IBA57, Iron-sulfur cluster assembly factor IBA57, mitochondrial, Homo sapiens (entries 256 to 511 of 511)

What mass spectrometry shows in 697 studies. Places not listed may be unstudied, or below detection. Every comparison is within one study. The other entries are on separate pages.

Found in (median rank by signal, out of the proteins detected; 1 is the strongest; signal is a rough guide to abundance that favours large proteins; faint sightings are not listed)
• A549 cells (Homo sapiens with Influenza B virus) — #3100 of 5300 (1 study)
• MDA-MB-231 cells — #4000 of 9300 (5 studies, 3000 to 5800)
• brainstem — #2700 of 4000 (1 study)
• PNT1A cells — #3100 of 5300 (1 study)
• synovial membrane — #3500 of 7000 (1 study)
• HEK293A cells — #2800 of 4400 (1 study)
• AsPC-1 cells — #3500 of 6700 (1 study)
• retinal pigment epithelium — #3600 of 7100 (1 study)
• KURAMOCHI cells — #3000 of 5100 (1 study)
• tonsil — #3000 of 5000 (1 study)
• urinary bladder — #2900 of 4600 (1 study)
• cultured adipocytes — #3300 of 6000 (1 study)
• HEL cells — #3200 of 5500 (1 study)
• A549 cells (Homo sapiens with Influenza A virus) — #3600 of 7100 (2 studies, 3500 to 3800)
• Huh7 cells (Homo sapiens with SARS coronavirus) — #3500 of 6500 (1 study)
• SNU-C5 cells — #3800 of 8000 (1 study)
• neural stem cells — #3900 of 8400 (2 studies, 3700 to 4200)
• TEX cells — #3600 of 6800 (1 study)
• vertebra — #3300 of 5700 (1 study)
• N/TERT-1 keratinocytes — #3600 of 6900 (1 study)
• RCC4 cells — #3500 of 6300 (1 study)
• MM.1S cells — #3600 of 6900 (4 studies, 3200 to 3700)
• MDA-MB-468 cells — #3600 of 6700 (3 studies, 3400 to 3600)
• bone marrow plasma cells — #3100 of 4900 (2 studies, 2300 to 3800)
• choroid plexus organoids — #3500 of 6300 (1 study)
• HCCLM3 cells — #3300 of 5800 (1 study)
• Huh7 cells — #3800 of 7600 (7 studies, 2300 to 4300)
• Huh7 cells (Homo sapiens with MERS coronavirus) — #3600 of 6900 (1 study)
• iPSC-derived neural cells — #4000 of 8300 (1 study)
• Ewing sarcoma xenograft tumors (Homo sapiens with Mus musculus) — #3300 of 5600 (1 study)
• OCI-AML3 cells — #3200 of 5200 (2 studies, 2800 to 3600)
• pancreatic duct-like organoids — #2900 of 4200 (1 study)
• OVCAR-8 cells — #3500 of 6300 (2 studies, 3500 to 3600)
• induced neurons — #3900 of 7600 (3 studies, 2600 to 4300)
• induced pluripotent stem cells — #3900 of 7800 (10 studies, middle half 3000 to 4400)
• endothelial colony forming cells — #4000 of 8300 (1 study)
• MV4-11 cells — #3800 of 7400 (3 studies, 2600 to 3800)
• HCT116 cells — #3700 of 6700 (15 studies, middle half 3200 to 4100)
• temporal cortex — #3100 of 4800 (2 studies, 2700 to 3500)
• skin organoid epidermis — #3700 of 7100 (1 study)
• MOLT-4 cells — #3500 of 6100 (1 study)
• A375R cells — #3400 of 5600 (1 study)
• HAP1 cells — #3800 of 7100 (9 studies, middle half 2800 to 4100)
• A549-ACE2 cells (Homo sapiens with Severe acute respiratory syndrome coronavirus 2) — #3200 of 5200 (1 study)
• MOLM-13 cells — #3900 of 7600 (2 studies, 3900 to 4000)
• WaGa cells (Homo sapiens with Merkel cell polyomavirus) — #2900 of 4200 (1 study)
• KCNR cells — #4200 of 8700 (1 study)
• keratinocytes — #3200 of 4900 (1 study)
• MD55A3 cells — #4000 of 7700 (1 study)
• A549 cells — #4000 of 7400 (15 studies, middle half 2900 to 4500)
• BT-549 cells — #3200 of 4800 (1 study)
• peripheral blood mononuclear cells — #3600 of 6100 (4 studies, 1100 to 3900)
• lung tumor — #3700 of 6600 (3 studies, 2500 to 3800)
• Kasumi-1 cells — #3500 of 5900 (1 study)
• T2 cells — #3200 of 4700 (1 study)
• OCI-AML2 cells — #3600 of 6100 (1 study)
• A549-ACE2 cells — #3300 of 5100 (1 study)
• white matter — #3800 of 6900 (1 study)
• MIA PaCa-2 cells — #3600 of 6100 (5 studies, 1900 to 4500)
• SK-OV-3 cells — #3200 of 4800 (1 study)
• Burkitt lymphoma tumor — #3200 of 4900 (1 study)
• bone marrow mesenchymal stromal cells — #3200 of 4800 (2 studies, 2400 to 4100)
• Hep3B2.1-7 cells — #3800 of 6600 (1 study)
• Mast97 cells — #4400 of 8700 (1 study)
• MAST109 cells — #4400 of 8700 (1 study)
• cancer-associated fibroblasts — #3800 of 6700 (2 studies, 3400 to 4300)
• EA.hy926 cells — #4200 of 7900 (2 studies, 2600 to 5800)
• CD4+ T cells — #4200 of 7700 (2 studies, 3900 to 4400)
• SIG-M5 cells — #3600 of 5800 (1 study)
• RKO cells — #3900 of 6600 (4 studies, 3100 to 4300)
• Panc 10.05 cells — #3500 of 5500 (1 study)
• cortical organoids — #3500 of 5400 (2 studies, 3100 to 3900)
• BT-20 cells — #4400 of 8100 (1 study)
• CD4+ CAR-T cells — #3500 of 5100 (1 study)
• RD cells — #4300 of 7700 (2 studies, 3200 to 5300)
• HPAC cells — #3800 of 6100 (1 study)
• SET-2 cells — #3700 of 5900 (1 study)
• SH-SY5Y cells — #4400 of 8000 (10 studies, middle half 3800 to 4600)
• pericytes — #3900 of 6500 (1 study)
• T-ALL cells — #4200 of 7500 (1 study)
• BLM cells — #4300 of 7700 (1 study)
• MEL202 R625G-DEG cells — #4400 of 7900 (1 study)
• CD8+ CAR-T cells — #3900 of 6400 (1 study)
• A2780 cells — #4300 of 7600 (2 studies, 3500 to 5100)
• SK-N-BE(2) cells — #4100 of 6800 (2 studies, 3700 to 4500)
• HCT-15 cells — #3700 of 5400 (1 study)
• trophectoderm-like cells — #4600 of 8600 (1 study)
• iPSC-derived astrocytes — #4100 of 6800 (4 studies, 3200 to 4800)
• SUM159PT cells — #3900 of 6000 (2 studies, 3400 to 4400)
• iPSC-derived cardiac cells — #4200 of 6800 (1 study)
• WM239A cells — #4300 of 7200 (1 study)
• SNU-423 cells — #4100 of 6600 (1 study)
• A549-hACE2 cells (Homo sapiens with Severe acute respiratory syndrome coronavirus 2) — #4200 of 6700 (1 study)
• A549-hACE2 cells — #4200 of 6700 (1 study)
• DKFZ-BT66 cells — #3900 of 5700 (1 study)
• NCI-H292 cells — #4000 of 6000 (1 study)
• KG-1 cells — #4000 of 6000 (1 study)
• OCI-Ly1 cells — #4600 of 7900 (1 study)
• pelvis bone marrow — #3800 of 5500 (1 study)
• HMy2.C1R cells — #4500 of 7700 (1 study)
• LP-1 cells — #4700 of 8100 (1 study)
• cervical squamous cell carcinoma cells — #4100 of 6300 (1 study)
• tumor — #4100 of 6200 (1 study)
• pluripotent stem cells — #3900 of 5600 (1 study)
• SKOV3-IP1 cells — #4200 of 6300 (1 study)
• pericytes (Homo sapiens with Severe acute respiratory syndrome coronavirus 2) — #4200 of 6500 (1 study)
• head and neck squamous cell carcinoma tumor — #5000 of 9200 (1 study)
• midbrain organoids — #4200 of 6300 (1 study)
• RS4;11 cells — #4000 of 5800 (1 study)
• double-positive cells — #4000 of 5800 (1 study)
• glioma stem cells — #4900 of 8500 (2 studies, 4100 to 5700)
• EOL-1 cells — #4100 of 5900 (1 study)
• KG-1a cells — #4100 of 6000 (1 study)
• synovial fibroblasts — #4100 of 6000 (1 study)
• T24 cells — #4700 of 7700 (2 studies, 3800 to 5600)
• pericytes (Homo sapiens with Human immunodeficiency virus 1 with Severe acute respiratory syndrome coronavirus 2) — #4300 of 6500 (1 study)
• LPS141 cells — #4400 of 6600 (1 study)
• VL-17A cells — #4200 of 6100 (1 study)
• MCF7 and T47D cells — #4600 of 7400 (1 study)
• U-87 MG cells — #4800 of 7900 (2 studies, 4700 to 4900)
• ARPE-19 cells — #5000 of 8300 (1 study)
• RC-K8 cells — #4800 of 7800 (1 study)
• glioblastoma cells — #4700 of 7200 (3 studies, 2400 to 5800)
• A549 cells (Homo sapiens with Simian adenovirus Y25 with Severe acute respiratory syndrome coronavirus 2) — #4400 of 6400 (1 study)
• EBC-1 cells — #4600 of 7100 (1 study)
• Ishikawa cells — #4600 of 6800 (1 study)
• placenta barrier model — #4600 of 7000 (1 study)
• K029A cells — #4500 of 6600 (1 study)
• KM12 cells — #4600 of 6700 (1 study)
• iPSC-derived endothelial cells — #4600 of 6700 (1 study)
• NCI-H1975 cells — #5000 of 7900 (1 study)
• dermal fibroblasts — #4500 of 6400 (3 studies, 3900 to 5300)
• 1BR3-hTERT cells — #4800 of 7400 (1 study)
• OV231 cells — #4800 of 7200 (1 study)
• foreskin fibroblasts — #5400 of 9000 (1 study)
• SW1990 cells — #4800 of 7000 (1 study)
• osteosarcoma cells — #4900 of 7100 (1 study)
• iPSC-derived neuronal cells — #5100 of 7600 (1 study)
• DAOY cells — #4900 of 7000 (1 study)
• A-498 cells — #5000 of 7400 (1 study)
• KBM-7 cells — #5100 of 7500 (1 study)
• SK-MEL-147 cells — #5200 of 8000 (1 study)
• giant cell tumor of bone cells — #4900 of 7000 (1 study)
• cholangiocytes — #5100 of 7500 (1 study)
• embryoid bodies — #5000 of 7200 (1 study)
• lentoid bodies — #5500 of 8700 (1 study)
• NCI-H2030 cells — #5400 of 7900 (1 study)
• valve interstitial cells — #5300 of 7600 (1 study)
• kidney tubular epithelial cells — #5900 of 9200 (1 study)
• iPSC-derived dopaminergic neurons — #6000 of 8800 (1 study)

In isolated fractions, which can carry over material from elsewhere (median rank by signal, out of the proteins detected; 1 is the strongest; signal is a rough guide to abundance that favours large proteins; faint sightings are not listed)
• HEK293T cells, mitochondria — #400 of 2800 (3 studies, 360 to 560)
• T128 cells, cell surface — #440 of 2800 (1 study)
• U2OS cells, mitochondria — #460 of 2100 (1 study)
• HEK293 cells, mitochondria — #740 of 4800 (4 studies, 350 to 1300)
• K562 cells, mitochondria — #690 of 3100 (1 study)
• SH-SY5Y cells, mitochondria — #770 of 3000 (1 study)
• liver, low-speed pellet — #980 of 3600 (1 study)
• HEK293 cells, nucleoplasm — #1200 of 4000 (1 study)
• HEK293F cells, cytoplasm — #1700 of 5700 (1 study)
• angular gyrus, sarkosyl-insoluble fraction — #2200 of 7500 (1 study)

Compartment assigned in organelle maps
• mitochondrion — U2OS cells, NCI-H1975 cells, NCI-H2009 cells, NCI-H727 cells, Flp-In 293 cells, MRC-5 cells, HFFF2 cells, fibroblasts, liver, HEK293 cells, SGBS adipocytes, THP-1 cells, iNeurons, iPSC-CMs, CFBE41o- cells, A549 cells

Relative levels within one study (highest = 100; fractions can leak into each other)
• biliary tract cancer cell lines 100, esophagus cancer cell lines 61, stomach cancer cell lines 60, ovary cancer cell lines 59, down to haematopoietic and lymphoid cancer cell lines 35
• SK-BR-3 cells 100, HCC1937 cells 71, LCC2 cells 65, HCC1569 cells 63, down to BT-549 cells 39
• HCC2157 cells 100, MDA-MB-453 cells 87, HCC1937 cells 56, SUM185PE cells 55, down to MDA-MB-231 cells 40
• hepatocytes 100, Kupffer cells 12, liver sinusoidal endothelial cells 10, hepatic stellate cells 9
• HL-60 cells 100, ME-1 cells 86, OCI-AML3 cells 59, OCI-AML2 cells 57, down to Mono-Mac-6 cells 23
• A375 cells 100, SH-4 cells 65, SK-MEL-1 cells 50, SK-MEL-3 cells 44, down to G-361 cells 28
• Kasumi-2 cells 100, COG-LL-355h cells 96, MHH-CALL-4 cells 93, TMD5 cells 82, down to TANOUE cells 40
• TT cells 100, KYSE-270 cells 79, SU.86.86 cells 66, COR-L24 cells 38
• HEK293T cells 100, CAL-33 cells 61, Jurkat cells 47, SK-N-AS cells 43
• HepG2 cells 100, HuH-1 cells 57, Hep3B cells 50, HLF cells 49, down to Huh7 cells 26
• K562 cells 100, SK-MEL-2 cells 84, Jurkat cells 83, MCF7 cells 81, down to A431 cells 33
• MIA PaCa-2 cells 100, AsPC-1 cells 37, Panc 10.05 cells 30, HPAC cells 29, down to SW1990 cells 14
• HepG2 cells 100, HuH-1 cells 57, PH5CM-LTb1 cells 52, Hep3B cells 50, down to Huh7 cells 26
• NOMO-1 cells 100, K562 cells 70, MOLM-16 cells 46
• fractions of MDA-MB-231 cells: motile vesicles 100, blebbisomes 48, large extracellular vesicles 17, small extracellular vesicles 9

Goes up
• CR-1-31-B (10 nM, 36 h) vs DMSO [human A375 melanoma cells]: 1.8-fold (n=4)
• CR-1-31-B (10 nM, 36 h) vs DMSO [BRAF-inhibitor-resistant human A375R melanoma cells selected with PLX4032]: 1.9-fold (n=4)
• cortical organoids (BrainPhys medium) vs undifferentiated iPSCs [10-week cortical organoids differentiated from human induced pluripotent stem cells vs human induced pluripotent stem cells (UCLiOO017-A-1 line)]: 2-fold (n=3)
• STM METTL3 inhibitor vs DMSO [cultured human cells]: 1.5-fold (n=4)
• rosiglitazone vs solvent control [adipocytes differentiated in culture from stromal vascular fraction cells of human subcutaneous adipose tissue]: 3.5-fold (n=7)
• YRDC knockdown vs control knockdown, both in high threonine medium [human GSC456 glioblastoma stem cells]: 1.3-fold (n=4)
• auxin-induced UPF1 depletion (18 h) vs DMSO [human HCT116 cells with auxin-inducible degron-tagged UPF1]: 1.6-fold (n=5)
• auxin-induced UPF1 depletion (24 h) vs DMSO [human HCT116 cells with auxin-inducible degron-tagged UPF1]: 1.6-fold (n=4)
• hypoxia (1% O2, 1 week) vs normoxia (21% O2) [human HEK293 wild-type cells]: 1.8-fold (n=3)
• MG132 vs DMSO in cysteine-free medium [human HEK293T cells]: 2.1-fold (n=4)
• narciclasine (24 h) vs DMSO [human HMC3 microglial cells]: 1.8-fold (n=3)
• Torin2 (24 h) vs DMSO [human HMC3 microglial cells]: 1.5-fold (n=3)
• day 7 vs day 0 of differentiation [human imBMEP-A immortalized bone marrow erythroid progenitor cells]: 2.1-fold (n=8)
• replicative senescent vs proliferative, both ATP-supplemented [NP-40-insoluble fraction of human IMR90 lung fibroblasts]: 1.8-fold (n=4)
• day 5 vs day 3 of doxycycline-induced NGN3 differentiation [human NGN3-inducible iPSC-derived neurons (NGN3m line) differentiated in culture]: quantified only in Day 5 (n=3)
• day 13 of differentiation vs day 0 iPSCs [human Ff-I01 iPSCs differentiated into hepatocyte-like cells in 2D culture]: 1.7-fold (n=3)
• day 17 of differentiation vs day 0 iPSCs [human Ff-I01 iPSCs differentiated into hepatocyte-like cells in 2D culture]: 3.7-fold (n=2)
• day 21 of differentiation vs day 0 iPSCs [human Ff-I01 iPSCs differentiated into hepatocyte-like cells in 2D culture]: 2.9-fold (n=3)
• activation for 6 h vs unstimulated [human Jurkat T cells]: 1.8-fold (n=3)
• activation for 18 h vs unstimulated [human Jurkat T cells]: 1.6-fold (n=3)
• chronic BRAF-inhibitor resistant vs parental, both DMSO-treated [human K029A melanoma cells]: 1.6-fold (n=3)
• PMA vs untreated, in SNORD127-inactivated cells [human K562 cells with SNORD127 gene inactivated]: 1.5-fold (n=3)
• imatinib-resistant ImR vs parental K562, both drug-free [human K562 chronic myeloid leukemia cells and their imatinib-resistant derivative ImR]: 1.4-fold (n=4)
• differentiation day 3 (72 h) vs proliferating myoblasts (day -1) [immortalized human KM155C25 skeletal muscle satellite cells]: 1.4-fold (n=3)
• hepatocellular carcinoma vs intrahepatic cholangiocarcinoma on normal liver [fresh-frozen tumour tissue from patients with liver or bile duct cancers]: 2.4-fold (n=6)
• apalutamide-resistant vs parental [human LNCaP prostate cancer cells grown as 3D organoids in matrix]: quantified only in Apalutamide-resistant 3D (n=4)
• co-culture with neural progenitor cells vs spheroids alone [human MCF-7 breast cancer cells FACS-sorted from 3D spheroids]: 1.4-fold (n=4)
• E14 (1 µM, 18 h) vs DMSO [human MM.1S multiple myeloma cells]: 1.9-fold (n=4)
• radioresistant OE33R vs parental radiosensitive OE33P [human OE33 oesophageal adenocarcinoma cells]: 1.6-fold (n=4)
• day 59 duct-like organoids vs day 13 pancreatic progenitors [pancreatic cells differentiated in vitro from human embryonic stem cell line HUES8]: 1.6-fold (n=3)
• day 8 vs day 0 of neuronal induction, 2D culture [human ReNcell neural stem cells differentiated into neurons]: 1.4-fold (n=2)
• day 18 vs day 0 of neuronal induction, 2D culture [human ReNcell neural stem cells differentiated into neurons]: 2.1-fold (n=2)
• day 8 vs day 0 of neuronal induction, 3D culture [human ReNcell neural stem cells differentiated into neurons]: 1.6-fold (n=2)
• day 18 vs day 0 of neuronal induction, 3D culture [human ReNcell neural stem cells differentiated into neurons]: 1.7-fold (n=2)
• long-term endurance training vs untrained, in women [vastus lateralis skeletal muscle of adult women]: 1.3-fold (n=8)
• 8 weeks of endurance training (resting biopsy) vs baseline resting [vastus lateralis muscle biopsies of sedentary adults with overweight or obesity]: 1.6-fold (n=25)
• hypoxia vs normoxia, both at pH 6.4 [human SW1222 colorectal cancer cells]: 1.5-fold (n=3)
• MVA infection (12 h) vs mock-infected (12 h) [PMA-differentiated human THP-1 macrophages]: 1.9-fold (n=2)
• MVA infection with cytosine arabinoside (12 h) vs mock-infected (12 h) [PMA-differentiated human THP-1 macrophages]: 1.8-fold (n=2)
• PMA-differentiated M0 macrophages vs undifferentiated THP-1 monocytes [PMA-differentiated human THP-1 macrophages vs human THP-1 cells]: 1.9-fold (n=3)
• temozolomide for 6 days vs untreated [human U251 glioblastoma cells under continuous temozolomide treatment]: 1.6-fold (n=5)

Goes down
• 3D culture vs 2D adherent culture, control shGFP cells [human A673 Ewing sarcoma cells]: 1.5-fold (n=3)
• EBV infection (2 days) vs uninfected [primary B cells isolated from human peripheral blood and cultured]: 1.6-fold (n=3)
• EBV infection (4 days) vs uninfected [primary B cells isolated from human peripheral blood and cultured]: 2.5-fold (n=3)
• EBV infection (7 days) vs uninfected [primary B cells isolated from human peripheral blood and cultured]: 3-fold (n=3)
• EBV infection (14 days) vs uninfected [primary B cells isolated from human peripheral blood and cultured]: 3.1-fold (n=3)
• EBV infection (28 days) vs uninfected [primary B cells isolated from human peripheral blood and cultured]: 3.1-fold (n=3)
• colorectal cancer vs adenoma [colorectal carcinoma tissue vs colorectal adenoma tissue]: 1.5-fold (n=30)
• Barrett's esophagus vs normal esophagus [esophageal biopsies from humans]: 2.4-fold (n=5)
• 5 µM FRB44 vs untreated [patient-derived GNS166 glioma stem cells cultured as adherent neural stem cell cultures]: 1.6-fold (n=4)
• COX6B1 knockout vs wild type [human HEK293 cells]: 2.2-fold (n=3)
• ATP5F1B knockout vs wild type [human HEK293 cells]: 1.7-fold (n=3)
• chronic heat stress 39 °C for 4 days vs 37 °C, Hsp90β knockout [human HEK293T cells]: 1.5-fold (n=3)
• 14 days on 2D polystyrene vs day 0 [CD34-positive hematopoietic stem cells from mobilized peripheral blood of healthy donors, expanded in vitro]: 2.1-fold (n=4)
• 14 days on 3D PDMS scaffolds vs day 0 [CD34-positive hematopoietic stem cells from mobilized peripheral blood of healthy donors, expanded in vitro]: 1.9-fold (n=4)
• HNF4A DNA-binding domain deletion vs wild type, at day 16 [immature hepatocytes (day 16 of differentiation) derived from human embryonic stem cells]: 1.5-fold (n=4)
• 25 µM mitragynine (24 h) vs DMSO vehicle [human HT-29 colorectal adenocarcinoma cells]: 1.8-fold (n=5)
• 50 µM mitragynine (24 h) vs DMSO vehicle [human HT-29 colorectal adenocarcinoma cells]: 1.5-fold (n=5)
• DNMT3L knockout vs wild type [chromatin-enriched fraction of human H9 naive pluripotent stem cells]: 2-fold (n=3)
• pancreatic ductal adenocarcinoma vs normal [formalin-fixed paraffin-embedded pancreas tissue from people]: 1.9-fold (n=9)
• 48 h after enzymatic dissociation vs undissociated monolayer [human induced pluripotent stem cell-derived retinal pigment epithelium monolayers]: 1.4-fold (n=3)
• retinoic acid (7 days) vs vehicle [human SH-SY5Y neuroblastoma cells]: quantified only in vehicle 7 d (n=3)

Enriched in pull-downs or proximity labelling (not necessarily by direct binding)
• GST-Spike tail (1237-1273) pull-down vs GST alone [glutathione-Sepharose pull-downs from human 293T cell lysate]: quantified only in Full tail (n=3)
• PHB2-BirA*-Flag pull-down vs BirA*-Flag alone [streptavidin pull-downs from human cultured cells expressing BirA*-Flag fusions]: 5.3-fold (n=3)
• MTS-APEX2 labelling pull-down vs negative control [streptavidin pull-downs of biotin-labelled proteins from human HEK293 cells expressing mitochondrial matrix-targeted APEX2]: 18-fold (n=3)
• GlcNAz labeling vs no GlcNAz [GlcNAz click-chemistry pull-downs from human HEK293T cells]: 12-fold (n=3)
• NDUFAB1-FLAG pull-down vs wild-type control pull-down [anti-FLAG pull-downs from human HEK293T cells]: 3.5-fold (n=3)
• with hydroxylamine vs without hydroxylamine [acyl-biotin exchange pull-downs from human HEK293T cells]: 3.8-fold (n=2)
• single-stranded DNA oligomer 035 pull-down vs beads only [lysates of interferon-treated, differentiated HBV-replicating HepG2H1.3 cells, pulled down with streptavidin beads]: 2.1-fold (n=4)
• GFP-VPS4a pull-down vs GFP control pull-down [anti-GFP pull-downs from human U2OS cells]: 7.4-fold (n=3)

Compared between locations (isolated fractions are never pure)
• membrane/organelle fraction vs cytosol, resting cells [Homo sapiens CD4+ T cells]: 3.8-fold higher (n=3)
• isolated cerebral vessels vs bulk cortical tissue [cortical brain tissue of healthy adult humans]: 2.1-fold higher (n=4)
• nuclear fraction vs cytoplasmic fraction [Homo sapiens HEK293F cells]: quantified only in cytoplasm input (n=4)
• hepatic stellate cells vs hepatocytes [Homo sapiens]: 11-fold lower (n=3)
• HepG2 cells vs PH5CH hepatocytes [Homo sapiens]: 2.1-fold higher (n=3)
• liver sinusoidal endothelial cells vs hepatocytes [Homo sapiens]: 9.5-fold lower (n=3)
• MoVes vs small EVs [extracellular vesicles from human MDA-MB-231 breast cancer cells]: 11-fold higher (n=3)
• islets vs exocrine tissue, non-pregnant [Homo sapiens]: 1.5-fold lower (n=6)
• skull vs vertebra [Homo sapiens]: 1.5-fold higher (n=15)
• subacromial bursa vs supraspinatus tendon [Homo sapiens]: 1.7-fold higher (n=7)